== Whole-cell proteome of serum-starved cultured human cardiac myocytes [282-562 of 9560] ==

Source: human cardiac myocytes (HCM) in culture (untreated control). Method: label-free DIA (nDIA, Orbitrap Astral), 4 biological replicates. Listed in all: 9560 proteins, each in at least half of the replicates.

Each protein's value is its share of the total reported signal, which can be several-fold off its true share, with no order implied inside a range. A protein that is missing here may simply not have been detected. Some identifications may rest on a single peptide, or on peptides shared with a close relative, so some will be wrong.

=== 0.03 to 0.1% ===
gene,accession
ACAT2,Q9BWD1
ACLY,P53396
ACOT7,O00154
ACP1,P24666
ACTR3,P61158
ADIRF,Q15847
AK1,P00568
AKAP12,Q02952
AKR1B1,P15121
AKR1C1,Q04828
ANP32A,P39687
ANP32B,Q92688
ANPEP,P15144
ANXA11,P50995
ANXA4,P09525
AP2A1,O95782
APEX1,P27695
APMAP,Q9HDC9
APRT,P07741
ARHGAP1,Q07960
ARPC1B,O15143
ARPC5,O15511
ATIC,P31939
ATP1A1,P05023
ATP5F1C,P36542
ATP5ME,P56385
ATP5PB,P24539
BLVRA,P53004
BLVRB,P30043
BZW1,Q7L1Q6
CACYBP,Q9HB71
CAND1,Q86VP6
CAPN1,P07384
CAPN2,P17655
CAPNS1,P04632
CAPZA2,P47755
CAPZB,P47756
CAV1,Q03135
CBR1,P16152
CBR3,O75828
CCDC158,Q5M9N0
CCT5,P48643
CCT6B,Q92526
CCT7,Q99832
CD44,P16070
CD59,P13987
CDC42,P60953
CHMP4B,Q9H444
CLTA,P09496
CNDP2,Q96KP4
CNN2,Q99439
COL6A1,P12109
COL6A3,P12111
COPA,P53621
COPB2,P35606
COTL1,Q14019
COX5B,P10606
CRIP2,P52943
CS,O75390
CSE1L,P55060
CSRP1,P21291
CSTB,P04080
CTTN,Q14247
DARS1,P14868
DBI,P07108
DBN1,Q16643
DDT,P30046
DDX17,Q92841
DDX3Y,O15523
DDX5,P17844
DECR1,Q16698
DHX9,Q08211
DPYSL3,Q14195
DPYSL5,Q9BPU6
DYNC1H1,Q14204
EEF1E1,O43324
EIF3B,P55884
EIF3F,O00303
EIF4G1,Q04637
EIF5B,O60841
EIF6,P56537
ERO1A,Q96HE7
ERP44,Q9BS26
ESYT1,Q9BSJ8
EWSR1,Q01844
FASN,P49327
FKBP1A,P62942
GARS1,P41250
GLO1,Q04760
GLRX3,O76003
GNB2,P62879
GNG12,Q9UBI6
GOT2,P00505
GPI,P06744
H1-2,P16403
H2AZ1/H2AZ2,P0C0S5
HADHA,P40939
HADHB,P55084
HDLBP,Q00341
HEXB,P07686
HK1,P19367
HNRNPAB,Q99729
HNRNPH1,P31943
HNRNPL,P14866
HSPA4,P34932
HSPH1,Q92598
IDH1,O75874
ILF2,Q12905
ILF3,Q12906
IMPDH2,P12268
IPO5,O00410
IPO7,O95373
ITGB1,P05556
KHSRP,Q92945
KPNB1,Q14974
KRT7,P08729
KRTCAP2,Q8N6L1
LAP3,P28838
LMAN2,Q12907
MAP4,P27816
MARCKS,P29966
MAT2A,P31153
MGST1,P10620
MT-CO2,P00403
MTHFD1,P11586
MVP,Q14764
MYADM,Q96S97
MYDGF,Q969H8
MYL12B/MYL12A,O14950
MYL9,P24844
MYOF,Q9NZM1
NAP1L4,Q99733
NARS1,O43776
NONO,Q15233
NQO1,P15559
NUTF2,P61970
OLA1,Q9NTK5
P4HA1,P13674
PA2G4,Q9UQ80
PABPN1,Q86U42
PAFAH1B2,P68402
PARK7,Q99497
PEPD,P12955
PFDN2,Q9UHV9
PFDN6,O15212
PGD,P52209
PHB1,P35232
PHB2,Q99623
PLOD2,O00469
PPP1CA,P62136
PPP2R1A,P30153
PRDX2,P32119
PRKDC,P78527
PSAT1,Q9Y617
PSMA1,P25786
PSMA3,P25788
PSMA4,P25789
PSMA5,P28066
PSMA6,P60900
PSMA8,Q8TAA3
PSMB1,P20618
PSMB2,P49721
PSMB3,P49720
PSMC1,P62191
PSMC3,P17980
PSME1,Q06323
PTGES3,Q15185
PYGB,P11216
RAB10,P61026
RAB11B,Q15907
RAB2A,P61019
RAB5A,P20339
RAB5C,P51148
RAD23B,P54727
RANBP1,P43487
RAP1B,P61224
RARS1,P54136
RBMX,P38159
RGS14,O43566
RHOA,P61586
RPL10,P27635
RPL12,P30050
RPL18A,Q02543
RPL22,P35268
RPL28,P46779
RPL29,P47914
RPL3,P39023
RPL30,P62888
RPL34,P49207
RPL35,P42766
RPL35A,P18077
RPL36,Q9Y3U8
RPL5,P46777
RPLP1,P05386
RPS11,P62280
RPS15,P62841
RPS17,P08708
RPS21,P63220
RPS26,P62854
RPS27L,Q71UM5
RPS5,P46782
RRBP1,Q9P2E9
RSU1,Q15404
RUVBL1,Q9Y265
RUVBL2,Q9Y230
S100A13,Q99584
SAR1B,Q9Y6B6
SEC22B,O75396
SEC31A,O94979
SEC61A1,P61619
SEPTIN11,Q9NVA2
SEPTIN2,Q15019
SEPTIN7,Q16181
SERBP1,Q8NC51
SFPQ,P23246
SGSM2,O43147
SH3BGRL,O75368
SHMT2,P34897
SLC25A3,Q00325
SLC25A6,P12236
SNAP91,O60641
SND1,Q7KZF4
SNRPA,P09012
SNRPD3,P62318
SNRPN,P63162
SOD1,P00441
SPTAN1,Q13813
SRI,P30626
SRSF1,Q07955
SRSF4,Q08170
SRSF7,Q16629
SSR1,P43307
SSR4,P51571
STIP1,P31948
STT3A,P46977
SUB1,P53999
SUMO2,P61956
SYNCRIP,O60506
TAGLN,Q01995
TCP1,P17987
TFRC,P02786
TLN1,Q9Y490
TMED9,Q9BVK6
TMEM109,Q9BVC6
TMEM167A,Q8TBQ9
TMPO,P42166
TPT1,P13693
TSN,Q15631
TUBB3,Q13509
TUFM,P49411
TXNDC17,Q9BRA2
TXNRD1,Q16881
UBA1,P22314
UBE2I,P63279
UBE2NL,Q5JXB2
UGDH,O60701
UGP2,Q16851
USP14,P54578
VAPA,Q9P0L0
VPS35,Q96QK1
XRCC5,P13010
XRCC6,P12956
YBX1,P67809
YWHAG,P61981
YWHAH,Q04917
ZYX,Q15942

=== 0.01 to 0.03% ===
symbol,accession
ATP6V1A,P38606
EIF5,P55010
ESD,P10768
IARS1,P41252
ITGA2,P17301
LMAN1,P49257
PABPC4,Q13310
PFKP,Q01813
PPA1,Q15181
PSMA7,O14818
PSMC5,P62195
PYGM,P11217
STAT1,P42224
TUBA1C,Q9BQE3
U2AF2,P26368